APBB2 (Amyloid beta precursor protein binding family B member 2) in Homo sapiens

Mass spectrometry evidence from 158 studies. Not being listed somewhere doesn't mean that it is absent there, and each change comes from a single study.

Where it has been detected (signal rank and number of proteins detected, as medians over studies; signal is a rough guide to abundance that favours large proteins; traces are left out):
- intestinal epithelial cell monolayers — rank 1100 of 5500 (1 study)
- cultured breast cell line — rank 1200 of 6900 (1 study)
- LM2 cells — rank 1800 of 7400 (1 study)
- HFFF-TERT fibroblasts (Homo sapiens with human cytomegalovirus) — rank 2100 of 7300 (1 study)
- iPSC-derived astrocytes — rank 2200 of 6000 (2 studies, 2100 to 2300)
- trophectoderm-like cells — rank 2700 of 8600 (1 study)
- kidney tubular epithelial cells — rank 2900 of 9200 (1 study)
- enteroids — rank 2700 of 6300 (1 study)
- hTERT RPE-1 cells — rank 3000 of 7800 (2 studies, 2800 to 3200)
- DLD-1 cells — rank 3400 of 9300 (2 studies, 1400 to 5300)
- LS174T cells — rank 2800 of 6000 (1 study)
- SUM159PT cells — rank 2900 of 6400 (1 study)
- gingival fibroblasts (Homo sapiens with Human alphaherpesvirus 1) — rank 2600 of 5200 (1 study)
- myoblasts — rank 2200 of 3400 (1 study)
- Flp-In 293 cells — rank 3300 of 7700 (1 study)
- ARPE-19 cells — rank 3600 of 8300 (1 study)
- embryoid bodies — rank 3400 of 7200 (1 study)
- bone marrow mesenchymal stem cells — rank 3400 of 7100 (1 study)
- SNU-C5 cells (Homo sapiens with Escherichia coli) — rank 3900 of 9100 (1 study)
- foreskin fibroblasts — rank 3500 of 7200 (1 study)
- iPSC-derived endothelial cells — rank 3400 of 6700 (1 study)
- glioblastoma cells — rank 3900 of 8700 (2 studies, 2800 to 4900)
- giant cell tumor of bone cells — rank 3500 of 7000 (1 study)
- SNU-C5 cells — rank 3700 of 8000 (1 study)
- luminal progenitor cells — rank 3200 of 5800 (1 study)
- glioma stem cells — rank 3600 of 7000 (1 study)
- thoracic aorta — rank 3600 of 6800 (1 study)
- MDA-MB-231 cells — rank 3500 of 6400 (11 studies, middle half 3200 to 4200)
- A-498 cells — rank 3800 of 7400 (1 study)
- Ramos cells — rank 3700 of 6800 (1 study)
- iPSC-derived cardiomyocytes — rank 4700 of 11000 (1 study)
- MCF7 cells — rank 3700 of 6600 (7 studies, 2000 to 5400)
- mesenchymal stem cells — rank 3800 of 6900 (2 studies, 3600 to 3900)
- astrocytes (Homo sapiens with Severe acute respiratory syndrome coronavirus 2) — rank 3400 of 5600 (1 study)
- RCC4 cells — rank 3700 of 6300 (1 study)
- astrocytes (Homo sapiens with Human immunodeficiency virus 1 with Severe acute respiratory syndrome coronavirus 2) — rank 3500 of 5600 (1 study)
- placenta barrier model — rank 4000 of 7000 (1 study)
- HT-1080 cells — rank 4400 of 8500 (2 studies, 4100 to 4700)
- LX-2 cells — rank 4100 of 7300 (2 studies, 3600 to 4500)
- HCT-15 cells — rank 3700 of 5900 (2 studies, 3400 to 4000)
- MDA-MB-231-LM2 cells — rank 3600 of 5600 (1 study)
- DU145 cells — rank 3800 of 6200 (2 studies, 3800 to 3900)
- osteoblasts — rank 4100 of 7100 (1 study)
- HCT116 cells — rank 4400 of 8100 (8 studies, middle half 4300 to 5000)
- U2OS cells — rank 4300 of 7800 (6 studies, 3200 to 5300)
- aortic smooth muscle cells — rank 3600 of 5300 (1 study)
- HUVEC — rank 4000 of 6500 (5 studies, 2600 to 5700)
- osteosarcoma cells — rank 4200 of 7100 (1 study)
- MCF7 and T47D cells — rank 4300 of 7400 (1 study)
- N/TERT-1 keratinocytes — rank 4200 of 6900 (1 study)
- U-87 MG cells — rank 4500 of 7900 (2 studies, 3100 to 5800)
- soleus muscle — rank 3800 of 5800 (1 study)
- A375 cells — rank 4700 of 8500 (2 studies, 4100 to 5200)
- MFM223 and MDA-MB-231 cells — rank 4200 of 6900 (1 study)
- SW480 cells — rank 4700 of 8500 (2 studies, 3900 to 5400)
- mesangial cells — rank 4200 of 6800 (1 study)
- lung endothelial cells — rank 4700 of 8500 (1 study)
- PSN1 cells — rank 4900 of 8900 (1 study)
- cancer-associated fibroblasts — rank 4100 of 6400 (1 study)
- D283 Med cells — rank 5100 of 9600 (1 study)
- OVCAR-8 cells — rank 4000 of 6000 (1 study)
- SK-MEL-2 cells — rank 4200 of 6600 (1 study)
- endothelial colony forming cells — rank 4800 of 8300 (1 study)
- bone marrow mesenchymal stromal cells — rank 4000 of 5800 (1 study)
- LS1034 cells — rank 4800 of 7900 (1 study)
- PEO1 cells — rank 4300 of 6300 (1 study)
- SH-SY5Y cells — rank 4900 of 8400 (3 studies, 2200 to 6100)
- MCF10A cells — rank 4600 of 7300 (4 studies, 2900 to 5000)
- umbilical vein endothelial cells — rank 4400 of 6500 (1 study)
- aortic endothelial cells — rank 5100 of 8600 (1 study)
- pancreatic tumor — rank 5000 of 8200 (2 studies, 4400 to 5600)
- lentoid bodies — rank 5200 of 8700 (1 study)
- MEL202 R625G-DEG cells — rank 5000 of 7900 (1 study)
- cholangiocytes — rank 4800 of 7500 (1 study)
- kidney endothelial cells — rank 5200 of 8500 (1 study)
- brain endothelial cells — rank 5200 of 8500 (1 study)
- cardiac endothelial cells — rank 5200 of 8400 (1 study)
- SaOS-2 cells — rank 4800 of 7000 (1 study)
- blood outgrowth endothelial cells — rank 5300 of 8300 (1 study)
- GSC456 glioblastoma stem cells — rank 4900 of 7000 (1 study)
- induced pluripotent stem cells — rank 5200 of 7700 (4 studies, 3300 to 6600)
- SW620 cells — rank 5400 of 7900 (1 study)
- PANC-1 cells — rank 5600 of 8600 (1 study)
- PC-3 cells — rank 5800 of 9000 (1 study)
- lymphoma cell lines — rank 5900 of 9100 (1 study)
- liver endothelial cells — rank 5700 of 8400 (1 study)
- iPSC-derived dopaminergic neurons — rank 5800 of 8800 (1 study)
- Huh7 cells — rank 5900 of 9000 (2 studies, 4300 to 7500)
- Flp-In T-REx 293 cells — rank 5700 of 8300 (1 study)
- IMR-90 cells — rank 5600 of 8100 (1 study)
- LS180 cells — rank 6600 of 11000 (1 study)
- Merkel cell carcinoma xenograft tumor (Homo sapiens with Mus musculus) — rank 6800 of 11000 (1 study)
- HEK293 cells — rank 6600 of 9800 (2 studies, 5900 to 7300)
- NCI-H660 cells — rank 6500 of 9500 (1 study)

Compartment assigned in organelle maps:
- nucleus (UniProt gives endoplasmic reticulum and Golgi) — NCI-H2009 cells
- cytosol (UniProt gives endoplasmic reticulum and Golgi) — SGBS preadipocytes

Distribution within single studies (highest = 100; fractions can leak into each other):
- pleura cancer cell lines 100, thyroid cancer cells 64, soft tissue cancer cell lines 63, central nervous system cancer cell lines 57, down to haematopoietic and lymphoid cancer cell lines 23
- HCC1937 cells 100, BT-549 cells 73, MCF7 cells 66, HCC70 cells 63, down to LCC2 cells 29
- MCF7 cells 100, CAL-51 cells 99, T47D cells 86, MDA-MB-157 cells 64, down to BT-20 cells 28
- MDA-MB-231 cells 100, HCC1937 cells 61, BT-549 cells 60, HCC1599 cells 57, down to HCC2157 cells 35
- HUVEC 100, iPSC-derived endothelial cells 87, induced pluripotent stem cells 28
- RPE1 cells 100, U2OS cells 100, HCT116 cells 89, HEK293T cells 30
- fractions of MDA-MB-231 cells: small extracellular vesicles 100, blebbisomes 88, motile vesicles 46, large extracellular vesicles 35

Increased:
- 22Rv1 prostate cancer cells vs benign RWPE-1 cells, both in MEM, in human 22Rv1 prostate cancer cells vs human RWPE-1 benign prostate epithelial cells: 2.1-fold (n=3)
- vemurafenib (24 h) vs untreated, in human A375 melanoma cells: 1.9-fold (n=3)
- osteogenic induction for 14 days vs growth medium (day 0), mock control cells, in human ASC/TERT1 adipose-derived mesenchymal stem cells carrying an empty vector: 2.2-fold (n=3)
- osteogenic induction for 14 days vs growth medium (day 0), control shRNA cells, in human ASC/TERT1 adipose-derived mesenchymal stem cells carrying a control shRNA vector: 1.5-fold (n=3)
- SARS-CoV-2 infection vs mock, in primary human brain astrocytes cultured from healthy cortical tissue: 1.7-fold (n=3)
- HIV-1 and SARS-CoV-2 co-infection vs mock, in primary human brain astrocytes cultured from healthy cortical tissue: 1.5-fold (n=3)
- Torin plus CK2 inhibitor vs Torin alone, in cultured human cells (FamC set): 1.3-fold (n=4)
- TGFB1 (10 ng/mL, 48 h) vs untreated, in human HCCLM3 hepatocellular carcinoma cells: 5.5-fold (n=3)
- BRG1 knockout after 8 months vs early time point, in human HCT116 colorectal cancer cells: 1.7-fold (n=2)
- chronic heat stress 39 °C for 4 days vs 37 °C, wild type, in human HEK293T cells: 1.5-fold (n=3)
- DMAG-17 (3 days) vs untreated, in proliferative early-passage human IMR90 lung fibroblasts: 1.6-fold (n=3)
- iPSC-derived endothelial cells (day 21) vs undifferentiated iPSCs, in human iPSC-derived endothelial cells vs human induced pluripotent stem cells: 2.7-fold (n=3)
- day 13 of differentiation vs day 0 iPSCs, in human Ff-I01 iPSCs differentiated into hepatocyte-like cells in 2D culture: 1.7-fold (n=3)
- chronic BRAF-inhibitor resistant vs parental, both DMSO-treated, in human K029A melanoma cells: 2.2-fold (n=3)
- TGFb vs serum-free medium alone, in human LX2 hepatic stellate cells: 1.7-fold (n=3)
- TGF-β1 vs untreated, in human LX-2 hepatic stellate cell line lysates: 1.9-fold (n=6)
- TGF-β1 (10 days) vs untreated, in human MCF10A cells: 2.6-fold (n=2)
- cisplatin-resistant vs cisplatin-sensitive, in human MDA-MB-231 triple-negative breast cancer cells: 1.5-fold (n=3)
- palbociclib (7 days) vs DMSO, in serum-containing medium, in human MDA-MB-231 breast cancer cells: 1.5-fold (n=2)
- palbociclib (7 days) vs DMSO, serum-free medium for the last 24 h, in human MDA-MB-231 breast cancer cells: 1.4-fold (n=3)
- talazoparib (50 nM, 48 h) vs DMSO, in human MEL202 uveal melanoma cells with SF3B1 R625G mutation: 1.4-fold (n=3)
- EZH2 inhibitor vs DMSO, in human OCI-Ly8 diffuse large B cell lymphoma cells: 2.4-fold (n=4)
- DOT1L inhibitor plus EZH2 inhibitor vs DMSO, in human OCI-Ly8 diffuse large B cell lymphoma cells: 1.9-fold (n=4)
- compound T (48 h) vs DMSO, in human PC3 cells: 1.6-fold (n=3)
- palbociclib 6 days vs 2 days, in human RPE1 cells arrested in G1 with palbociclib: 1.5-fold (n=3)
- differentiation for 10 days vs undifferentiated, wild type, in human SH-SY5Y neuroblastoma cells: 1.9-fold (n=3)
- EZH2 inhibitor vs DMSO, in human SU-DHL-6 diffuse large B cell lymphoma cells: 1.5-fold (n=4)

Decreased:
- adrenocortical tumour vs normal adrenal tissue, in adrenal gland tissue from children: 1.8-fold (n=32)
- HSV-1 infection 36 h vs 0 h, in human gingival fibroblasts cultured in vitro: 3.3-fold (n=3)
- HSV-1 infection 48 h vs 0 h, in human gingival fibroblasts cultured in vitro: 3.2-fold (n=3)
- HSV-1 infection 72 h vs 0 h, in human gingival fibroblasts cultured in vitro: 3.3-fold (n=3)
- 5 µM FRB44 vs untreated, in patient-derived GNS166 glioma stem cells cultured as adherent neural stem cell cultures: 1.9-fold (n=4)
- 5 µM FRB56 vs untreated, in patient-derived GNS166 glioma stem cells cultured as adherent neural stem cell cultures: 1.8-fold (n=4)
- narciclasine (24 h) vs DMSO, in human HMC3 microglial cells: 1.7-fold (n=3)
- induced hepatocytes vs iPSCs, both control, in induced hepatocytes differentiated from human iPSCs in culture vs human induced pluripotent stem cells: 1.6-fold (n=5)
- day 3 of neuronal differentiation vs undifferentiated iPSCs, in human KOLF2.1J iPSCs differentiated into neurons in culture: 3.7-fold (n=5)
- day 7 of neuronal differentiation vs undifferentiated iPSCs, in human KOLF2.1J iPSCs differentiated into neurons in culture: 2.1-fold (n=5)
- differentiation day 2 (48 h) vs proliferating myoblasts (day -1), in immortalized human KM155C25 skeletal muscle satellite cells: 1.5-fold (n=3)
- differentiation day 3 (72 h) vs proliferating myoblasts (day -1), in immortalized human KM155C25 skeletal muscle satellite cells: 1.5-fold (n=3)
- differentiation day 4 (96 h) vs proliferating myoblasts (day -1), in immortalized human KM155C25 skeletal muscle satellite cells: 1.4-fold (n=3)
- STARD7 shRNA knockdown vs control shRNA, in human MCF7 breast cancer cells: 1.8-fold (n=3)
- tamoxifen-resistant (TAMR) vs parental, both serum-starved and unstimulated, in human MCF7 breast cancer cells: 4.8-fold (n=3)
- tamoxifen-resistant (TAMR) cells with 4-hydroxytamoxifen vs parental cells in normal medium, in human MCF7 breast cancer cells: 6-fold (n=3)
- IFN-γ (24 h) vs no IFN-γ, both with PTP4A1 siRNA, in human NCI-H1944 lung adenocarcinoma cells: 1.5-fold (n=3)
- IFN-γ (48 h) vs no IFN-γ, both with PTP4A1 siRNA, in human NCI-H1944 lung adenocarcinoma cells: 1.5-fold (n=3)
- 5 uM brequinar (24 h) vs DMSO, in human PaTu-8988T pancreatic cancer cells: 1.6-fold (n=3)
- PC3 prostate cancer cells vs benign RWPE-1 cells, both in MEM, in human PC3 prostate cancer cells vs human RWPE-1 benign prostate epithelial cells: 2.2-fold (n=3)
- DON vs untreated, in human U937 promonocytic cells: 1.5-fold (n=3)
- DON plus prostratin vs untreated, in human U937 promonocytic cells: 1.5-fold (n=3)

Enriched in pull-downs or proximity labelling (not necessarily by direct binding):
- CAR-BirA BioID vs control construct, in streptavidin pull-downs from human 16HBE bronchial epithelial cells: quantified only in CAR-BirA (n=4)
- mycBirA*-Rab11a vs mycBirA* alone, in streptavidin pull-downs from human A2780 ovarian cancer cells expressing mycBirA*: quantified only in Rab11a (n=4)
- mycBirA*-Rab25 vs mycBirA* alone, in streptavidin pull-downs from human A2780 ovarian cancer cells expressing mycBirA*: quantified only in Rab25 (n=4)
- EPHB6-BirA*-FLAG pull-down vs YFP-BirA*-FLAG control, in streptavidin pull-downs from human Flp-In T-REx HEK293 cells expressing BirA* fusion proteins, treated with tetracycline and biotin: quantified only in EPHB6 bait (n=3)
- PSMC2-BirA* pull-down vs BirA* alone, in streptavidin pull-downs from human HEK293T (Flp-In T-REx 293) cells with tetracycline-induced expression of the biotin ligase BirA*, grown with biotin: 4.1-fold (n=4)
- TurboID-TMEM120A vs TurboID-NES, in streptavidin pull-downs from ER membrane fractions of human HEK293T cells treated with oleic acid: 5.6-fold (n=3)
- IFNAR1-TurboID vs Lyn11-GFP-TurboID, both with IFN-α2 for 60 min, in streptavidin pull-downs of biotinylated proteins from human MRC-5/hTERT lung fibroblasts expressing TurboID fusions: 3.5-fold (n=3)
- TYK2-TurboID vs TurboID-GFP-NES, both with IFN-α2 for 20 min, in streptavidin pull-downs of biotinylated proteins from human MRC-5/hTERT lung fibroblasts expressing TurboID fusions: 4.4-fold (n=3)
- TYK2-TurboID vs TurboID-GFP-NES, both with IFN-α2 for 120 min, in streptavidin pull-downs of biotinylated proteins from human MRC-5/hTERT lung fibroblasts expressing TurboID fusions: quantified only in TYK2 120 min (n=3)
- HILPDA-TurboID pull-down vs NES-TurboID pull-down, in streptavidin pull-downs from human RCC4 clear cell renal carcinoma cells expressing TurboID fusions: quantified only in HILPDA bait (n=2)

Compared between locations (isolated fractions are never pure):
- HUVECs vs iPSCs, in Homo sapiens: 3.5-fold higher (n=3)
- MoVes vs small EVs, in extracellular vesicles from human MDA-MB-231 breast cancer cells: 2-fold lower (n=3)

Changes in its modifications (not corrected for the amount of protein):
- S123 phosphorylation (Q92870): 30 min anti-IgM stimulation vs unstimulated, both with DMSO solvent, in human BL-2 Burkitt lymphoma cells: 2.4-fold higher (n=2)
- S123 phosphorylation (Q92870): 10% serum (10 min) vs untreated, in human BT-474 cells: 1.5-fold higher (n=4)
- S123 phosphorylation (Q92870): 10% serum (10 min) vs untreated, in human DLD-1 cells: 1.9-fold higher (n=4)
- S123 phosphorylation (Q92870): MRTX1257 (24 h) vs DMSO, in human NCI-H358 lung cancer cells: 2.4-fold lower (n=4)
- S123 phosphorylation (Q92870): monkeypox virus infection (12 h) vs mock, in human foreskin fibroblast HFF-1 cells: 1.6-fold higher (n=5)
- S123 phosphorylation (Q92870): monkeypox virus infection (24 h) vs mock, in human foreskin fibroblast HFF-1 cells: 1.7-fold higher (n=5)
- S123 phosphorylation (Q92870): FGF4 (1 h) vs untreated, in human MCF-7 breast cancer cells: 2.1-fold higher (n=3)
- S123 phosphorylation (Q92870): USP7 inhibitor (2 h) vs untreated, in human retinal pigment epithelial cells: 2.1-fold higher (n=3)
- S123 phosphorylation (Q92870): USP7 inhibitor (4 h) vs untreated, in human retinal pigment epithelial cells: 2-fold higher (n=2)
- S123 phosphorylation (Q92870): okadaic acid vs untreated, in human retinal pigment epithelial cells: 2.3-fold higher (n=3)
- S123 phosphorylation (Q92870): DYRK1B-SFB overexpression (doxycycline, 36 h) vs DYRK1B control line, in human RPE1 epithelial cells: 1.8-fold higher (n=2)
- S123 phosphorylation (Q92870): TNF (15 min) vs untreated, in human U937 cells (control clones): 3.9-fold higher (n=7)
- S160 phosphorylation (Q92870): 10% serum (10 min) vs untreated, in human HaCaT cells: 2.7-fold higher (n=4)
- S160 phosphorylation (Q92870): DYRK1B-SFB overexpression (doxycycline, 36 h) vs DYRK1B control line, in human RPE1 epithelial cells: 2.3-fold higher (n=2)
- S227 phosphorylation (Q92870): CT45 siRNA vs control siRNA, untreated, in human 59M ovarian cancer cells: 2.1-fold higher (n=4)
- S229 phosphorylation (Q92870): MRTX1257 (72 h) vs DMSO, in human NCI-H358 lung cancer cells: 1.7-fold lower (n=4)
- S229 phosphorylation (Q92870): MRTX1257 (24 h) vs DMSO, in human SW837 colorectal cancer cells: 1.6-fold lower (n=4)
- S330 phosphorylation (Q92870): 10% serum (10 min) vs untreated, in human BT-474 cells: 1.8-fold higher (n=4)
- S330 phosphorylation (Q92870): 10% serum (10 min) vs untreated, in human DLD-1 cells: 3-fold higher (n=4)
- S330 phosphorylation (Q92870): 10% serum (10 min) vs untreated, in human HaCaT cells: 2-fold higher (n=4)
- S330 phosphorylation (Q92870): DYRK1B-SFB overexpression (doxycycline, 36 h) vs DYRK1B control line, in human RPE1 epithelial cells: 1.5-fold lower (n=2)
- S334 phosphorylation (Q92870): 30 min anti-IgM stimulation vs unstimulated, both with DMSO solvent, in human BL-2 Burkitt lymphoma cells: 1.4-fold higher (n=2)
- S334 phosphorylation (Q92870): 10% serum (10 min) vs untreated, in human DLD-1 cells: 4.2-fold higher (n=4)
- S334 phosphorylation (Q92870): MRTX1257 (72 h) vs DMSO, in human NCI-H358 lung cancer cells: 1.5-fold lower (n=4)
- S334 phosphorylation (Q92870): 10% serum (10 min) vs untreated, in human HaCaT cells: 1.9-fold higher (n=4)
- S334 phosphorylation (Q92870): USP7 inhibitor (2 h) vs untreated, in human retinal pigment epithelial cells: 2.7-fold lower (n=3)
- S334 phosphorylation (Q92870): USP7 inhibitor (4 h) vs untreated, in human retinal pigment epithelial cells: 3.1-fold lower (n=2)
- S334 phosphorylation (Q92870): okadaic acid vs untreated, in human retinal pigment epithelial cells: 4.4-fold lower (n=3)
- S341 phosphorylation (Q92870): 30 min anti-IgM stimulation vs unstimulated, both with DMSO solvent, in human BL-2 Burkitt lymphoma cells: 1.6-fold higher (n=2)
- S341 phosphorylation (Q92870): 10% serum (10 min) vs untreated, in human cardiac myocytes (HCM) in culture: 1.7-fold higher (n=4)
- S409 phosphorylation (Q92870): cisplatin for 24 h vs untreated, V5-CT45 cells, in human OVCAR5 ovarian cancer cells: quantified only in CT45 cisplatin 24h (n=4)
- S409 phosphorylation (Q92870): DYRK1B-SFB overexpression (doxycycline, 36 h) vs DYRK1B control line, in human RPE1 epithelial cells: 1.7-fold higher (n=2)
- S409 phosphorylation (Q92870): 2 µM rosiglitazone vs solvent control, in differentiated human SGBS adipocytes at day 12: quantified only in solvent (n=4)
- S409 phosphorylation (Q92870): 10 µM L41 (72 h) vs untreated, in human U251 glioblastoma cells: 2.5-fold lower (n=4)
- S409 and/or S412 phosphorylation (Q92870): copanlisib plus subasumstat (24 h) vs vehicle control (24 h), in human pancreatic ductal adenocarcinoma cells: 1.8-fold higher (n=3)
- S409 and/or S412 phosphorylation (Q92870): longdaysin (10 µM, 48 h) vs DMSO, in human U2OS cells: 1.4-fold lower (n=3)
- S412 phosphorylation (Q92870): MRTX1257 (72 h) vs DMSO, in human NCI-H358 lung cancer cells: 1.5-fold lower (n=4)
- S44 phosphorylation (Q92870): 10% serum (10 min) vs untreated, in human ML-1 cells: 17-fold lower (n=4)
- T125 phosphorylation (Q92870): DYRK1B-SFB overexpression (doxycycline, 36 h) vs DYRK1B control line, in human RPE1 epithelial cells: 1.6-fold higher (n=2)
- T339 phosphorylation (Q92870): 30 min anti-IgM stimulation vs unstimulated, both with DMSO solvent, in human BL-2 Burkitt lymphoma cells: 1.5-fold higher (n=2)
- T34 phosphorylation (Q92870): DYRK1B-SFB overexpression (doxycycline, 36 h) vs DYRK1B control line, in human RPE1 epithelial cells: 1.6-fold higher (n=2)